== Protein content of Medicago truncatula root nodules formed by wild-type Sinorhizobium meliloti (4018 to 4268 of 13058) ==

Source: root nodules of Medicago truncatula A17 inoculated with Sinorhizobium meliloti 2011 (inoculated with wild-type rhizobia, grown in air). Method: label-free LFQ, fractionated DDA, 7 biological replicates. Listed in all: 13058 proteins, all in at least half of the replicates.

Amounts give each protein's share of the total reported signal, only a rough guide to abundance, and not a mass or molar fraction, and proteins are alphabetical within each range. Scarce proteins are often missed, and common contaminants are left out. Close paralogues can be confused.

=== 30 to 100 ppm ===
  11405556, Putative anthocyanidin 3-O-glucoside 2-O-glucosyltransferase from Medicago truncatula
  11406641, 60S ribosomal export protein NMD3 from Medicago truncatula
  11407481, Cytochrome b561 and DOMON domain-containing protein from Medicago truncatula
  11407961, Nucleoside diphosphate kinase from Medicago truncatula
  11408160, C2H2 type zinc finger protein from Medicago truncatula
  11408457, 50S ribosomal protein L1p from Medicago truncatula
  11409402, Plant intracellular ras group-related LRR protein from Medicago truncatula
  11409569, DEAD-box ATP-dependent RNA helicase from Medicago truncatula
  11411505, Aldehyde dehydrogenase from Medicago truncatula
  11411739, RNA recognition motif from Medicago truncatula
  11412031, Import inner membrane translocase subunit TIM44-2 from Medicago truncatula
  11412992, Chaperone protein ClpB3 from Medicago truncatula
  11413020, Eukaryotic translation initiation factor 4E from Medicago truncatula
  11413539, 2OG-Fe(II) oxygenase family oxidoreductase from Medicago truncatula
  11413678, Charged multivesicular body protein from Medicago truncatula
  11413751, Transmembrane protein, putative from Medicago truncatula
  11414771, Prefoldin chaperone subunit family protein from Medicago truncatula
  11414806, Putative DNA polymerase III, subunit gamma/ tau, P-loop containing nucleoside triphosphate hydrolase from Medicago truncatula
  11415741, AP complex subunit sigma from Medicago truncatula
  11416007, Putative small GTPase superfamily, P-loop containing nucleoside triphosphate hydrolase from Medicago truncatula
  11416527, Lectin receptor kinase from Medicago truncatula
  11416952, Secretory carrier-associated membrane protein from Medicago truncatula
  11418924, Nuclear pore complex protein from Medicago truncatula
  11419215, Exocyst complex component SEC3B from Medicago truncatula
  11419286, MLO-like protein from Medicago truncatula
  11419607, Protein YIPF from Medicago truncatula
  11419690, Putative ATPase, AAA-type, core, AAA-type ATPase domain-containing protein from Medicago truncatula
  11419921, Germin-like protein from Medicago truncatula
  11419922, Germin-like protein from Medicago truncatula
  11420703, Putative transcription factor Trihelix family from Medicago truncatula
  11421672, CTC-interacting domain protein from Medicago truncatula
  11421813, Putative ATPase, AAA-type, core, AAA-type ATPase domain-containing protein from Medicago truncatula
  11422221, Putative alcohol dehydrogenase from Medicago truncatula
  11423262, Pre-mRNA-splicing factor ATP-dependent RNA helicase from Medicago truncatula
  11423405, Pti1-like kinase from Medicago truncatula
  11424986, Outer membrane OMP85 family protein from Medicago truncatula
  11424996, RNA polymerase II transcriptional coactivator from Medicago truncatula
  11425628, Methyltransferase from Medicago truncatula
  11425676, Arabinose kinase-like protein from Medicago truncatula
  11427962, ENTH/ANTH/VHS superfamily protein from Medicago truncatula
  11427987, Endoplasmic reticulum metallopeptidase-like protein from Medicago truncatula
  11428124, HN1-like protein from Medicago truncatula
  11429071, Glycosyltransferase from Medicago truncatula
  11429359, ABC-type transport system protein from Medicago truncatula
  11429397, GDP-mannose 4,6 dehydratase-like protein from Medicago truncatula
  11429594, Early nodulin 93 from Medicago truncatula
  11429707, Putative transcription factor & chromatin remodeling &Metalloenzymes JmjC family from Medicago truncatula
  11431238, Putative sulfur carrier protein ThiS adenylyltransferase from Medicago truncatula
  11431272, Acetyl-CoA carboxylase, putative from Medicago truncatula
  11431480, DEAD-box ATP-dependent RNA helicase-like protein from Medicago truncatula
  11432225, Transmembrane protein, putative from Medicago truncatula
  11432293, Seven transmembrane domain protein from Medicago truncatula
  11433125, Alanine-glyoxylate aminotransferase-like protein from Medicago truncatula
  11433868, Putative ubiquinol-cytochrome c chaperone/UPF0174 from Medicago truncatula
  11435155, Zinc finger CCCH domain protein from Medicago truncatula
  11436765, Protein DETOXIFICATION from Medicago truncatula
  11437012, Component of oligomeric protein from Medicago truncatula
  11437341, Colon cancer-associated Mic1-like protein from Medicago truncatula
  11438155, Putative cucumisin from Medicago truncatula
  11438160, Putative Rab-GTPase-TBC domain-containing protein from Medicago truncatula
  11438687, Putative small GTPase superfamily, P-loop containing nucleoside triphosphate hydrolase from Medicago truncatula
  11438912, LITAF-like zinc ribbon domain protein from Medicago truncatula
  11439454, Putative transcription factor C3H family from Medicago truncatula
  11440107, Calcium-binding EF hand protein from Medicago truncatula
  11441160, Oligosaccharyltransferase complex subunit OSTC-like protein from Medicago truncatula
  11441469, Pectinesterase from Medicago truncatula
  11441479, Putative plus-end-directed kinesin ATPase from Medicago truncatula
  11441996, Nuclear pore complex protein NUP35 from Medicago truncatula
  11442176, Putative RNA helicase from Medicago truncatula
  11443699, Acyl-coenzyme A oxidase from Medicago truncatula
  11445037, Papain family cysteine protease from Medicago truncatula
  11445086, PLC-like phosphodiesterase superfamily protein from Medicago truncatula
  11445769, Isocitrate dehydrogenase from Medicago truncatula
  11446407, Nucleoporin complex subunit 54 from Medicago truncatula
  25481936, Transmembrane protein, putative from Medicago truncatula
  25482029, Putative S-adenosyl-L-methionine-dependent methyltransferase from Medicago truncatula
  25482490, Putative transcription factor WD40-like family from Medicago truncatula
  25483582, DEAD-box ATP-dependent RNA helicase-like protein from Medicago truncatula
  25483791, Uncharacterized protein from Medicago truncatula
  25484592, Putative small GTPase superfamily, P-loop containing nucleoside triphosphate hydrolase from Medicago truncatula
  25485545, Putative transcription elongation factor Spt5 from Medicago truncatula
  25486094, Extracellular dermal glycoprotein from Medicago truncatula
  25486353, Cyclin-dependent kinase from Medicago truncatula
  25486692, Putative vps54-likeVacuolar protein sorting-associated protein from Medicago truncatula
  25486991, ALA-interacting subunit from Medicago truncatula
  25487269, Proliferation-associated 2G4-like protein from Medicago truncatula
  25487434, Multiprotein bridging factor 1b-like protein from Medicago truncatula
  25488435, Alpha-1,4-glucan-protein synthase from Medicago truncatula
  25488513, Glycosyltransferase from Medicago truncatula
  25488880, U4/U6 small nuclear ribonucleoprotein PRP4 from Medicago truncatula
  25489047, LBP/BPI/CETP family, carboxy-terminal domain protein from Medicago truncatula
  25489342, Pattern formation protein GNOM protein from Medicago truncatula
  25489527, Putative sieve element occlusion from Medicago truncatula
  25489841, Alpha-galactosidase from Medicago truncatula
  25490205, Ornithine carbamoyltransferase from Medicago truncatula
  25490413, DUF3223 family protein from Medicago truncatula
  25492247, Short-chain dehydrogenase/reductase from Medicago truncatula
  25492263, Putative Longin-like domain-containing protein from Medicago truncatula
  25492808, Plant-specific eukaryotic initiation factor 4B from Medicago truncatula
  25493307, Putative Ccc1 family protein from Medicago truncatula
  25494363, 2-C-methyl-D-erythritol 4-phosphate cytidylyltransferase from Medicago truncatula
  25495719, Glycosyltransferase from Medicago truncatula
  25496406, GRAS family transcription factor from Medicago truncatula
  25497196, Gibberellin receptor GID1 from Medicago truncatula
  25497457, Palmitoyl protein thioesterase family protein from Medicago truncatula
  25498867, Putative transcription factor WD40-like family from Medicago truncatula
  25498984, H/ACA ribonucleoprotein complex subunit from Medicago truncatula
  25499574, Peroxidase from Medicago truncatula
  25499712, Initiation factor-2Bepsilon-like protein from Medicago truncatula
  25500419, Embryo defective 140 protein from Medicago truncatula
  25500908, Calcium-dependent lipid-binding (CaLB domain) family protein from Medicago truncatula
  25501217, 3-hydroxyacyl-CoA dehyrogenase from Medicago truncatula
  25501297, Putative spermidine synthase from Medicago truncatula
  25501824, Uncharacterized protein from Medicago truncatula
  A0A072TNQ4, Mechanosensitive ion channel protein MscS from Medicago truncatula
  A0A072TW71, Heavy metal transport/detoxification superfamily protein from Medicago truncatula
  A0A072TWS3, Cofactor-independent phosphoglycerate mutase from Medicago truncatula
  A0A072U3F3, LRR receptor-like Serine/Threonine-kinase RKF3, putative from Medicago truncatula
  A0A072U595, DNA-damage-repair/toleration protein DRT102, putative from Medicago truncatula
  A0A072U621, Trehalase from Medicago truncatula
  A0A072UAP6, M48 family peptidase from Medicago truncatula
  A0A072UQ05, Putative exportin-1/Importin-beta from Medicago truncatula
  A0A072URJ9, FYVE zinc finger protein from Medicago truncatula
  A0A072UT21, Metal-dependent protein hydrolase from Medicago truncatula
  A0A072UUL4, Non-lysosomal glucosylceramidase from Medicago truncatula
  A0A072UY57, DEAD-box ATP-dependent RNA helicase from Medicago truncatula
  A0A072UZU5, Mannose-1-phosphate guanyltransferase from Medicago truncatula
  A0A072V1Y6, NAD-dependent epimerase/dehydratase family protein from Medicago truncatula
  A0A072V9E9, Cytochrome P450 family 72 protein from Medicago truncatula
  A0A072VEH2, Tyrosine kinase family protein from Medicago truncatula
  A0A072VGA3, Putative CCR4-NOT transcription complex subunit 11 from Medicago truncatula
  A0A072VLU0, Protein pelota homolog from Medicago truncatula
  A0A072VQ05, Vacuolar protein sorting-associated protein from Medicago truncatula
  A2Q5Q7, Not CCR4-Not complex component, N-terminal from Medicago truncatula
  adhA1, Alcohol dehydrogenase,Zn-dependent class III from Sinorhizobium meliloti
  apt, putative adenine phosphoribosyltransferase from Sinorhizobium meliloti
  atpA, ATP synthase subunit alpha from Medicago truncatula
  cfa1, Putative cyclopropane-fatty-acyl-phospholipid synthase from Sinorhizobium meliloti
  cobB, putative cobyrinic acid A,C-diamide synthase from Sinorhizobium meliloti
  cobH, putative precorrin-8X methylmutase from Sinorhizobium meliloti
  cysE, putative serine acetyltransferase from Sinorhizobium meliloti
  dapA1, Putative dihydrodipicolinate synthase from Sinorhizobium meliloti
  dppA2, Putative dipeptide binding periplasmic protein from Sinorhizobium meliloti
  dppB1, Oligopeptide ABC transporter,permease component from Sinorhizobium meliloti
  edd, Phosphogluconate dehydratase from Sinorhizobium meliloti
  exoP, Protein-tyrosine kinase from Sinorhizobium meliloti
  exoV, Putative pyruvyltransferase from Sinorhizobium meliloti
  fdsA, putative NAD-dependent formate dehydrogenase alpha subunit from Sinorhizobium meliloti
  feuP, Response regulators consisting of a CheY-like receiver domain and a winged-helix DNA-binding domain protein from Sinorhizobium meliloti
  frcC, Putative fructose ABC-type transport system,permease component from Sinorhizobium meliloti
  G7I669, Vacuolar protein sorting-associated protein from Medicago truncatula
  G7I9M5, Putative serine/threonine-protein phosphatase with EF-hands from Medicago truncatula
  G7IB84, Myo28B1, putative from Medicago truncatula
  G7IE16, Cysteine-rich receptor-kinase-like protein from Medicago truncatula
  G7IFC0, Proline iminopeptidase from Medicago truncatula
  G7IT50, Carboxypeptidase from Medicago truncatula
  G7J420, Putative xylulokinase from Medicago truncatula
  G7J4S8, Amine oxidase from Medicago truncatula
  G7J5I5, Cycloeucalenol cycloisomerase from Medicago truncatula
  G7J8D4, Carbon-nitrogen family hydrolase from Medicago truncatula
  G7JNX1, PAS domain tyrosine kinase family protein from Medicago truncatula
  G7JSR5, Putative ATPase, AAA-type, core, P-loop containing nucleoside triphosphate hydrolase from Medicago truncatula
  G7JT56, Putative peptidase S49, protease IV, peptidase S49, SppA, ClpP/crotonase-like protein from Medicago truncatula
  G7JVD8, Phospholipid/glycerol acyltransferase family protein from Medicago truncatula
  G7K481, Chaperone DnaJ domain protein from Medicago truncatula
  G7K508, Actin-binding calponin-like (CH) domain protein from Medicago truncatula
  G7K6V0, Methyltransferase from Medicago truncatula
  G7KHK9, Putative ATPase, AAA-type, core, P-loop containing nucleoside triphosphate hydrolase from Medicago truncatula
  G7KPA0, Chloride channel ClC1 protein from Medicago truncatula
  G7KX84, Aspartokinase from Medicago truncatula
  G7KYK4, Calcium-binding EF-hand from Medicago truncatula
  G7L3U6, Translin-like protein from Medicago truncatula
  G7L912, CASP carboxy-terminal protein from Medicago truncatula
  G7L9F6, Dirigent protein from Medicago truncatula
  G7L9X4, K+-H+ exchange-like protein from Medicago truncatula
  G7LDX9, Alpha/beta fold hydrolase from Medicago truncatula
  G7LEQ2, Paired amphipathic helix SIN3-like protein from Medicago truncatula
  gcvP, putative glycine dehydrogenase decarboxylating protein from Sinorhizobium meliloti
  GLB3-2, Group 2 truncated hemoglobin 3-2 from Medicago truncatula
  gntC, TRAP-type periplasmic solute-binding protein,required for growth on gluconate from Sinorhizobium meliloti
  ID:35917880, hypothetical protein from Sinorhizobium meliloti
  ID:35918828, Hypothetical protein from Sinorhizobium meliloti
  ID:35935086, hypothetical protein from Sinorhizobium meliloti
  ID:35936437, ABC transporter,periplasmic solute-binding protein from Sinorhizobium meliloti
  ID:35965317, hypothetical protein from Sinorhizobium meliloti
  ID:35965649, hypothetical protein from Sinorhizobium meliloti
  ID:35965919, Hypothetical protein from Sinorhizobium meliloti
  ID:35966796, Glutathione S-transferase family protein from Sinorhizobium meliloti
  ID:35966825, hypothetical protein from Sinorhizobium meliloti
  ID:35966828, putative transmembrane protein from Sinorhizobium meliloti
  ID:35966979, hypothetical protein from Sinorhizobium meliloti
  ID:35967179, D-alanine aminotransferase from Sinorhizobium meliloti
  ID:35967187, hypothetical protein from Sinorhizobium meliloti
  ID:35967365, putative transmembrane protein from Sinorhizobium meliloti
  ID:35967445, Putative periplasmic solute-binding protein from Sinorhizobium meliloti
  ID:35967632, MFS-type transport protein from Sinorhizobium meliloti
  ID:35967662, putative transmembrane protein from Sinorhizobium meliloti
  ID:35967741, Hypothetical protein from Sinorhizobium meliloti
  ID:35967891, Oxidoreductase from Sinorhizobium meliloti
  ID:35968575, D-xylulose reductase from Sinorhizobium meliloti
  ID:35968960, Inositol-1-monophosphatase family protein from Sinorhizobium meliloti
  ID:35969126, Putative sugar isomerase from Sinorhizobium meliloti
  ID:35973235, hypothetical protein from Sinorhizobium meliloti
  ID:35973306, putative transmembrane protein from Sinorhizobium meliloti
  iolA, Methylmalonate-semialdehyde dehydrogenase from Sinorhizobium meliloti
  iunH, Inosine-uridine nucleoside N-ribohydrolase from Sinorhizobium meliloti
  lpsB, Lipopolysaccharide core biosynthesis mannosyltransferase from Sinorhizobium meliloti
  map1, Putative methionine aminopeptidase from Sinorhizobium meliloti
  metI, putative D-methionine transport system permease protein MetI from Sinorhizobium meliloti
  msrB1, putative peptide methionine sulfoxide reductase from Sinorhizobium meliloti
  MTR_0165s0060, NADH dehydrogenase subunit 7, putative from Medicago truncatula
  MTR_1g014690, Gamma-tocopherol methyltransferase from Medicago truncatula
  MTR_1g031750, Armadillo/beta-catenin-like repeat protein, putative from Medicago truncatula
  MTR_1g036750, Rpp4C4 from Medicago truncatula
  MTR_1g068955, Enoyl-(Acyl carrier) reductase from Medicago truncatula
  MTR_1g069910, Structural maintenance of chromosomes protein from Medicago truncatula
  MTR_1g081710, Armadillo/beta-catenin-like repeat protein from Medicago truncatula
  MTR_1g094620, Transmembrane amino acid transporter family protein from Medicago truncatula
  MTR_1g115230, Prolyl oligopeptidase family protein from Medicago truncatula
  MTR_2g013680, Transmembrane protein, putative from Medicago truncatula
  MTR_2g070420, Peroxisomal (S)-2-hydroxy-acid oxidase GLO1 from Medicago truncatula
  MTR_3g011820, Multidrug resistance protein ABC transporter family protein from Medicago truncatula
  MTR_3g084300, DNA repair protein RAD50 from Medicago truncatula
  MTR_3g095490, Carbamoylphosphate synthase small subunit from Medicago truncatula
  MTR_3g099777, E3 ubiquitin-protein ligase UPL1-like protein from Medicago truncatula
  MTR_3g100110, RAB geranylgeranyl transferase alpha protein from Medicago truncatula
  MTR_4g013210, Fatty acyl-CoA synthetase family protein from Medicago truncatula
  MTR_4g039430, Peptidylprolyl isomerase from Medicago truncatula
  MTR_4g062090, E3 UFM1-protein ligase-like protein from Medicago truncatula
  MTR_4g078220, Callose synthase-like protein from Medicago truncatula
  MTR_4g079510, Uncharacterized protein from Medicago truncatula
  MTR_4g102000, ATP-dependent Clp protease proteolytic subunit from Medicago truncatula
  MTR_4g134550, NADH-ubiquinone oxidoreductase B12 subunit family protein from Medicago truncatula
  MTR_5g095720, DEK carboxy-terminal domain protein from Medicago truncatula
  MTR_6g088625, RDRP3-5 N-terminal domain-containing protein from Medicago truncatula
  MTR_7g108290, Phototropic-responsive NPH3 family protein from Medicago truncatula
  MTR_8g063690, AP-1 complex subunit gamma from Medicago truncatula
  MTR_8g088745, Serine/Threonine kinase domain protein from Medicago truncatula
  MTR_8g088900, 6-phosphogluconate dehydrogenase-like protein from Medicago truncatula
  MTR_8g090125, Calcium-transporting ATPase from Medicago truncatula
  MTR_8g099835, Kinase-binding protein CGI-121 from Medicago truncatula
  nifA, NifA transcriptional activator from Sinorhizobium meliloti
  pheAa, Putative chorismate mutase from Sinorhizobium meliloti
  ppdK, Putative pyruvate phosphate dikinase from Sinorhizobium meliloti
  RBP1, RNA-binding protein 1 from Medicago truncatula
  rluD, Putative ribosomal large subunit pseudouridine synthase from Sinorhizobium meliloti
  rnk1, Putative regulator of nucleoside diphosphate kinase from Sinorhizobium meliloti
  rpoE8, RNA polymerase sigma factor,ECF subfamily protein from Sinorhizobium meliloti
  rsmB2, Putative ribosomal RNA small subunit methyltransferase B from Sinorhizobium meliloti
  thiC, Putative thiamine biosynthesis protein from Sinorhizobium meliloti
  xthA2, Putative exodeoxyribonuclease III from Sinorhizobium meliloti